SER33 – D-3-phosphoglycerate dehydrogenase 2, Saccharomyces cerevisiae

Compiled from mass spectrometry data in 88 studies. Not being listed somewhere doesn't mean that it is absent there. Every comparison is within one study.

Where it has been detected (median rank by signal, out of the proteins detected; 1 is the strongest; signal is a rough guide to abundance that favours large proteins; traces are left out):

cultured cells; no. 650 of 3000 (82 studies, middle half 460 to 970)
meiotic cells; no. 1100 of 2600 (1 study)
colonies; no. 1300 of 2500 (1 study)

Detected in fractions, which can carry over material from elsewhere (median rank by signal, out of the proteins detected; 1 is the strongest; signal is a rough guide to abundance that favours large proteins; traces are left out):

cultured cells, cytosol; no. 340 of 2600 (1 study)
cultured cells, mitochondria; no. 620 of 4100 (1 study)
cultured cells, soluble fraction; no. 610 of 2700 (2 studies, 590 to 620)
cultured cells, chromatin; no. 770 of 4000 (1 study)
cultured cells, insoluble fraction; no. 780 of 3300 (1 study)
cultured cells, 12,000 g pellet; no. 1100 of 3600 (1 study)

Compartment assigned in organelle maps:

cytosol; yeast cells

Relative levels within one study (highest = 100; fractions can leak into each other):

fractions of cultured cells: whole 100, carbonate-washed membranes 29, crude membranes 23, ER membranes, Rtn1 immunoisolation 17
fractions of cultured cells: 100 kDa filter retentate 100, 50 kDa filter retentate 94, 30 kDa filter retentate 9
fractions of cultured cells: cytosol 100, 3,000 g pellet 23, 1,000 g pellet 22, 12,000 g pellet 20, down to 78,000 g pellet 5

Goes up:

Saccharomyces cerevisiae chemostat cultures at dilution rate 0.2 per hour; nitrogen limitation (C/N 50) vs carbon limitation: 2.6x (n=2)
Saccharomyces cerevisiae chemostat cultures at dilution rate 0.2 per hour; nitrogen limitation (C/N 115) vs carbon limitation: 2.3x (n=2)
Saccharomyces cerevisiae cells; 42 °C for 60 min vs 25 °C, Hsf1-depleted Msn2/4-deleted cells: 2x (n=3)
Saccharomyces cerevisiae cells; 37 °C for 60 min vs 25 °C, Hsf1-depleted Msn2/4-deleted cells: 1.9x (n=3)
Saccharomyces cerevisiae cells; Hsf1 depletion with Msn2/Msn4 deletion vs wild type, at 37 °C for 60 min: 2.6x (n=3)
clarified lysate of Saccharomyces cerevisiae BY4742 cells from log-phase culture; desiccated and rehydrated soluble fraction vs total lysate: 2.4x (n=3)

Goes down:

Saccharomyces cerevisiae W303-derived yeast cells; atg13 deletion vs wild type, both under nitrogen starvation: 1.6x (n=3)
Saccharomyces cerevisiae W303-derived yeast cells; atg13 pho81 double deletion vs wild type, both under nitrogen starvation: 1.7x (n=3)
whole cells of Saccharomyces cerevisiae strain BY4741; oleate vs glucose as carbon source: 2.7x (n=4)

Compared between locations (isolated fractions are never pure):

Saccharomyces cerevisiae cells expressing Elo3 bait grown in SCD complete medium; Elo3-isolated ER membranes vs whole cell lysate: 2.5x lower (n=3)
Saccharomyces cerevisiae cells expressing Rtn1 bait grown in SCD complete medium; Rtn1-isolated ER membranes vs whole cell lysate: 3.1x lower (n=3)

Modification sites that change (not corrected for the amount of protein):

S12 phosphorylation (P40510): Saccharomyces cerevisiae cells grown in synthetic dextrose complete medium; rapamycin for 1 h vs untreated, in npr1 deletion cells: 1.5x higher (n=3)
S2 phosphorylation (P40510): Saccharomyces cerevisiae cells grown in synthetic dextrose complete medium; rapamycin for 1 h vs untreated, in npr1 deletion cells: 4.3x lower (n=3)
S2 phosphorylation (P40510): Saccharomyces cerevisiae wild-type cells grown in synthetic dextrose complete medium; nitrogen starvation vs exponential growth, wild type: 2.3x lower (n=6)
S22 phosphorylation (P40510): Saccharomyces cerevisiae cells grown in synthetic dextrose complete medium; rapamycin for 1 h vs untreated, in npr1 deletion cells: 2.9x lower (n=3)
S29 phosphorylation (P40510): Saccharomyces cerevisiae cells grown in synthetic dextrose complete medium; rim15 deletion vs wild type, both treated with rapamycin for 1 h: 2.1x higher (n=3)
S29 phosphorylation (P40510): Saccharomyces cerevisiae cells grown in synthetic dextrose complete medium; rapamycin for 1 h vs untreated, in npr1 deletion cells: 6.4x lower (n=3)
S33 phosphorylation (P40510): Saccharomyces cerevisiae wild-type cells grown in synthetic dextrose complete medium; nitrogen starvation vs exponential growth, wild type: 2.1x lower (n=6)
S4 phosphorylation (P40510): Saccharomyces cerevisiae cells grown in synthetic dextrose complete medium; rapamycin for 1 h vs untreated, in npr1 deletion cells: 1.9x lower (n=3)
S43 phosphorylation (P40510): Saccharomyces cerevisiae BY4741 cells; starvation vs exponential growth: 25x higher (n=2)